Title: Ricinoleic acid

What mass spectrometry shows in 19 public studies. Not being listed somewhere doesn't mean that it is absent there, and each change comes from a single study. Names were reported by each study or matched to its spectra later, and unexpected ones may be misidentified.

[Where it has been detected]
feces (Homo sapiens)	3 studies
blood serum (Homo sapiens)	2 studies
whole animal (Caenorhabditis elegans)	1 study
mother bulb (Corydalis yanhusuo)	1 study
son bulb (Corydalis yanhusuo)	1 study
fruit (Eriobotrya japonica)	1 study
breast milk (Homo sapiens)	1 study
saliva (Homo sapiens)	1 study
amniotic fluid (Homo sapiens)	1 study
clear cell renal cell carcinoma (Homo sapiens)	1 study
kidney (Homo sapiens)	1 study
liver (Macaca fascicularis)	1 study
blood serum (Macaca fascicularis)	1 study
hepatic portal vein serum (Macaca fascicularis)	1 study
kidney cortex (Mus musculus)	1 study
small intestine contents (Mus musculus)	1 study
blood plasma (Mus musculus)	1 study
kidney (Mus musculus)	1 study
feces (Mus musculus)	1 study
feces (Mus musculus with Limosilactobacillus reuteri)	1 study
fruit (Prunus armeniaca)	1 study

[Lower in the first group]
kidney cortex of adult male C57BL/6 mice; TRACK transgenic vs wild type, both on regular chow: 6.9× (n=4)
mother bulbs of field-grown Corydalis yanhusuo; maturity period vs expansion period: 2.7× (n=3)
son bulbs of field-grown Corydalis yanhusuo; maturity period vs expansion period: 3.2× (n=3)